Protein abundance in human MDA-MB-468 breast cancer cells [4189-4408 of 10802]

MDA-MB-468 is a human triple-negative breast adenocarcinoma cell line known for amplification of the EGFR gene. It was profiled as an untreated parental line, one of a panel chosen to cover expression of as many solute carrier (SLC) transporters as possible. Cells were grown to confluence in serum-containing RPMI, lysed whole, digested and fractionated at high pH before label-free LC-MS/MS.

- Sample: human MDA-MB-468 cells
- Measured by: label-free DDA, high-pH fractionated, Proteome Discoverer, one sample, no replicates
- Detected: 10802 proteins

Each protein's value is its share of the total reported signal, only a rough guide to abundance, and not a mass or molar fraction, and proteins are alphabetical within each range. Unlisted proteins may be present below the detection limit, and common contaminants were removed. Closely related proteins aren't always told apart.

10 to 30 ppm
AAR2 (Protein AAR2 homolog); ABCB10 (ATP-binding cassette sub-family B member 10, mitochondrial); ACTR8 (Actin-related protein 8); ACYP2 (Acylphosphatase-2); ADGRG1 (Adhesion G-protein coupled receptor G1); ADGRL2 (Adhesion G protein-coupled receptor L2); AFG2B (ATPase family gene 2 protein homolog B); AGPAT3 (1-acyl-sn-glycerol-3-phosphate acyltransferase gamma); AGPAT5 (1-acyl-sn-glycerol-3-phosphate acyltransferase epsilon); AK3 (GTP:AMP phosphotransferase AK3, mitochondrial); ALG13 (UDP-N-acetylglucosamine transferase subunit ALG13); AMBRA1 (Activating molecule in BECN1-regulated autophagy protein 1); AMDHD2 (N-acetylglucosamine-6-phosphate deacetylase); APTX (Aprataxin); ARGLU1 (Arginine and glutamate-rich protein 1); ARHGEF10L (Rho guanine nucleotide exchange factor 10-like protein); ARHGEF11 (Rho guanine nucleotide exchange factor 11); ARIH2 (E3 ubiquitin-protein ligase ARIH2); ARVCF (Splicing regulator ARVCF); ASMTL (Probable bifunctional dTTP/UTP pyrophosphatase/methyltransferase protein); ATG7 (Ubiquitin-like modifier-activating enzyme ATG7); ATP10B (Phospholipid-transporting ATPase VB); ATP11A (Phospholipid-transporting ATPase IH); BCAR3 (Breast cancer anti-estrogen resistance protein 3); BRI3BP (BRI3-binding protein); C1GALT1C1 (C1GALT1-specific chaperone 1); C1orf122 (Uncharacterized protein C1orf122); C2CD5 (C2 domain-containing protein 5); C6orf47 (Uncharacterized protein C6orf47).
C8orf33 (UPF0488 protein C8orf33); CAMK2G (Calcium/calmodulin-dependent protein kinase type II subunit gamma); CBLB (E3 ubiquitin-protein ligase CBL-B); CBLC (E3 ubiquitin-protein ligase CBL-C); CCNH (Cyclin-H); CDS2 (Phosphatidate cytidylyltransferase 2); CEMIP2 (Cell surface hyaluronidase CEMIP2); CEPT1 (Choline/ethanolaminephosphotransferase 1); CERS6 (Ceramide synthase 6); CGGBP1 (CGG triplet repeat-binding protein 1); CHML (Rab proteins geranylgeranyltransferase component A 2); COG8 (Conserved oligomeric Golgi complex subunit 8); CORO2A (Coronin-2A); CRIP2 (Cysteine-rich protein 2); CRIPT (Cysteine-rich PDZ-binding protein); DAAM1 (Disheveled-associated activator of morphogenesis 1); DDX19A (ATP-dependent RNA helicase DDX19A); DMAC2 (Distal membrane-arm assembly complex protein 2); DNAJC19 (Mitochondrial import inner membrane translocase subunit TIM14); DOHH (Deoxyhypusine hydroxylase); DROSHA (Ribonuclease 3); DYSF (Dysferlin); EHHADH (Peroxisomal bifunctional enzyme); EIF2AK3 (Eukaryotic translation initiation factor 2-alpha kinase 3); EIF2AK4 (eIF-2-alpha kinase GCN2); ELF3 (ETS-related transcription factor Elf-3); ELL (RNA polymerase II elongation factor ELL); EMC3 (ER membrane protein complex subunit 3); ENPP4 (Bis(5'-adenosyl)-triphosphatase ENPP4).
FBXO11 (F-box only protein 11); FCF1 (rRNA-processing protein FCF1 homolog); FEM1A (Protein fem-1 homolog A); FNDC3A (Fibronectin type-III domain-containing protein 3A); FNTA (Protein farnesyltransferase/geranylgeranyltransferase type-1 subunit alpha); FUCA2 (Plasma alpha-L-fucosidase); GALNT1 (Polypeptide N-acetylgalactosaminyltransferase 1); GAR1 (H/ACA ribonucleoprotein complex subunit 1); GBP2 (Guanylate-binding protein 2); GDAP1 (Ganglioside-induced differentiation-associated protein 1); GEMIN2 (Gem-associated protein 2); GINS3 (DNA replication complex GINS protein PSF3); GLTP (Glycolipid transfer protein); GMNN (Geminin); GNAQ (Guanine nucleotide-binding protein G(q) subunit alpha); GNB1L (Guanine nucleotide-binding protein subunit beta-like protein 1); GOLGA7 (Golgin subfamily A member 7); GPATCH1 (G patch domain-containing protein 1); GPR180 (Integral membrane protein GPR180); GRK6 (G protein-coupled receptor kinase 6); GTF3C3 (General transcription factor 3C polypeptide 3); GTPBP10 (GTP-binding protein 10); GTPBP3 (5-taurinomethyluridine-[tRNA] synthase subunit GTPB3, mitochondrial); HDAC3 (Histone deacetylase 3); HDAC6 (Protein deacetylase HDAC6); HINT3 (Adenosine 5'-monophosphoramidase HINT3); HS2ST1 (Heparan sulfate 2-O-sulfotransferase 1); HSD17B8 ((3R)-3-hydroxyacyl-CoA dehydrogenase); HSF1 (Heat shock factor protein 1).
HYPK (Huntingtin-interacting protein K); IFT74 (Intraflagellar transport protein 74 homolog); IPO8 (Importin-8); IRF2BPL (Probable E3 ubiquitin-protein ligase IRF2BPL); ITGA3 (Integrin alpha-3); KAT8 (Histone acetyltransferase KAT8); KDM5C (Lysine-specific demethylase 5C); KIF3A (Kinesin-like protein KIF3A); KIFC3 (Kinesin-like protein KIFC3); KIRREL1 (Kin of IRRE-like protein 1); KLHDC4 (Kelch domain-containing protein 4); KLHL7 (Kelch-like protein 7); LAMTOR2 (Ragulator complex protein LAMTOR2); LYRM4 (LYR motif-containing protein 4); MACO1 (Macoilin); MAP3K6 (Mitogen-activated protein kinase kinase kinase 6); MAP3K7 (Mitogen-activated protein kinase kinase kinase 7); MAPKAPK2 (MAP kinase-activated protein kinase 2); MCUR1 (Mitochondrial calcium uniporter regulator 1); MED4 (Mediator of RNA polymerase II transcription subunit 4); METTL26 (Methyltransferase-like 26); MICALL2 (MICAL-like protein 2); MKRN2 (E3 ubiquitin-protein ligase makorin-2); MLKL (Mixed lineage kinase domain-like protein); MLPH (Melanophilin); MORF4L1 (Mortality factor 4-like protein 1); MRPL21 (Large ribosomal subunit protein bL21m); MRPL48 (Large ribosomal subunit protein mL48); MRPL51 (Large ribosomal subunit protein mL51).
MRPS10 (Small ribosomal subunit protein uS10m); MRPS33 (Small ribosomal subunit protein mS33); MSI2 (RNA-binding protein Musashi homolog 2); NBEAL1 (Neurobeachin-like protein 1); NDUFS6 (NADH dehydrogenase [ubiquinone] iron-sulfur protein 6, mitochondrial); NEDD4 (E3 ubiquitin-protein ligase NEDD4); NISCH (Nischarin); NLRX1 (NLR family member X1); NRAS (GTPase NRas); NRF1 (Nuclear respiratory factor 1); NUBP2 (Cytosolic Fe-S cluster assembly factor NUBP2); PARD6B (Partitioning defective 6 homolog beta); PARP9 (Protein mono-ADP-ribosyltransferase PARP9); PCDH1 (Protocadherin-1); PDK1 ([Pyruvate dehydrogenase (acetyl-transferring)] kinase isozyme 1, mitochondrial); PFDN4 (Prefoldin subunit 4); PFKFB3 (6-phosphofructo-2-kinase/fructose-2,6-bisphosphatase 3); PHLDA2 (Pleckstrin homology-like domain family A member 2); PI4KB (Phosphatidylinositol 4-kinase beta); PLEKHG3 (Pleckstrin homology domain-containing family G member 3); PLIN2 (Perilipin-2); PLXNA1 (Plexin-A1); POGK (Pogo transposable element with KRAB domain); PPP2CB (Serine/threonine-protein phosphatase 2A catalytic subunit beta isoform); PREPL (Prolyl endopeptidase-like); PTAR1 (Protein prenyltransferase alpha subunit repeat-containing protein 1); PTPMT1 (Phosphatidylglycerophosphatase and protein-tyrosine phosphatase 1); PTPN9 (Tyrosine-protein phosphatase non-receptor type 9); QPCTL (Glutaminyl-peptide cyclotransferase-like protein).
RAB27A (Ras-related protein Rab-27A); RAB5A (Ras-related protein Rab-5A); RAB9A (Ras-related protein Rab-9A); RALGAPA2 (Ral GTPase-activating protein subunit alpha-2); RBM33 (RNA-binding protein 33); RIDA (2-iminobutanoate/2-iminopropanoate deaminase); RIPK2 (Receptor-interacting serine/threonine-protein kinase 2); RMDN1 (Regulator of microtubule dynamics protein 1); RMND5A (E3 ubiquitin-protein transferase RMND5A); RNASEL (2-5A-dependent ribonuclease); RNF25 (E3 ubiquitin-protein ligase RNF25); RPS19BP1 (Active regulator of SIRT1); RPS27L (Ribosomal protein eS27-like); RRAS2 (Ras-related protein R-Ras2); RRP36 (Ribosomal RNA processing protein 36 homolog); RSRC1 (Serine/Arginine-related protein 53); SAMD1 (Sterile alpha motif domain-containing protein 1); SCO2 (Protein SCO2 homolog, mitochondrial); SDE2 (Splicing regulator SDE2); SDHC (Succinate dehydrogenase cytochrome b560 subunit, mitochondrial); SETD7 (Histone-lysine N-methyltransferase SETD7); SFMBT1 (Scm-like with four MBT domains protein 1); SFSWAP (Splicing factor, suppressor of white-apricot homolog); SHANK2 (SH3 and multiple ankyrin repeat domains protein 2); SHB (SH2 domain-containing adapter protein B); SLC16A1 (Monocarboxylate transporter 1); SLC25A20 (Mitochondrial carnitine/acylcarnitine carrier protein); SLC30A1 (Proton-coupled zinc antiporter SLC30A1); SLC33A1 (Acetyl-coenzyme A transporter 1).
SLC34A2 (Sodium-dependent phosphate transport protein 2B); SNX15 (Sorting nexin-15); SNX18 (Sorting nexin-18); SOS1 (Son of sevenless homolog 1); SP100 (Nuclear autoantigen Sp-100); SPATS2 (Spermatogenesis-associated serine-rich protein 2); SPG21 (Maspardin); SPINT1 (Kunitz-type protease inhibitor 1); SPRYD4 (SPRY domain-containing protein 4); SPTY2D1 (Protein SPT2 homolog); SRFBP1 (Serum response factor-binding protein 1); SRGAP1 (SLIT-ROBO Rho GTPase-activating protein 1); STAM (Signal transducing adapter molecule 1); STAM2 (Signal transducing adapter molecule 2); STARD13 (StAR-related lipid transfer protein 13); SURF2 (Surfeit locus protein 2); TAF4 (Transcription initiation factor TFIID subunit 4); TBC1D10A (TBC1 domain family member 10A); TBC1D23 (TBC1 domain family member 23); TCEAL3 (Transcription elongation factor A protein-like 3); TFAP2C (Transcription factor AP-2 gamma); TGFBRAP1 (Transforming growth factor-beta receptor-associated protein 1); TIMM10 (Mitochondrial import inner membrane translocase subunit Tim10); TMEM70 (Transmembrane protein 70, mitochondrial); TMEM87B (Transmembrane protein 87B); TOMM7 (Mitochondrial import receptor subunit TOM7 homolog); TOP3A (DNA topoisomerase 3-alpha); TOP3B (DNA topoisomerase 3-beta-1); TOX4 (TOX high mobility group box family member 4).
TRIM14 (Tripartite motif-containing protein 14); TRUB1 (Pseudouridylate synthase TRUB1); TTC13 (Tetratricopeptide repeat protein 13); TTC28 (Tetratricopeptide repeat protein 28); TTI1 (TELO2-interacting protein 1 homolog); UBAP1 (Ubiquitin-associated protein 1); UBE2A (Ubiquitin-conjugating enzyme E2 A); UGGT2 (UDP-glucose:glycoprotein glucosyltransferase 2); UHRF2 (E3 ubiquitin-protein ligase UHRF2); VRK2 (Serine/threonine-protein kinase VRK2); WDR76 (WD repeat-containing protein 76); WDR81 (WD repeat-containing protein 81); WLS (Protein wntless homolog); YEATS2 (YEATS domain-containing protein 2); ZFC3H1 (Zinc finger C3H1 domain-containing protein); ZNF292 (Zinc finger protein 292); ZNF460 (Zinc finger protein 460).